CELE_ZK470.2 (Growth-regulating factor) in Caenorhabditis elegans [H2KZP7]

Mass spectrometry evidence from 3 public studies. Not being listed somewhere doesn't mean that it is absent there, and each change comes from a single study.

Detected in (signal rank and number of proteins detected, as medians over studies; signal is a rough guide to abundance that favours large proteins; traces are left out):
- young adult: #2800 of 5400 (1 study)

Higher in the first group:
- daf-2(e1370) vs wild type, both at day 15 of adulthood, in whole adult C. elegans worms: 5.1-fold (n=4)

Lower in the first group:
- L3 larvae (exiting dauer) vs dauer larvae, in whole daf-2(e1370) mutant Caenorhabditis elegans larvae: quantified only in dauer (n=3)
- cisplatin (300 ug/ml, 6 h) vs untreated, in 1-day-old adult Caenorhabditis elegans wild-type worms: 1.7-fold (n=4)
- cisplatin (300 ug/ml, 6 h) vs untreated, in sek-1 mutants, in 1-day-old adult Caenorhabditis elegans sek-1 mutant worms: 1.5-fold (n=4)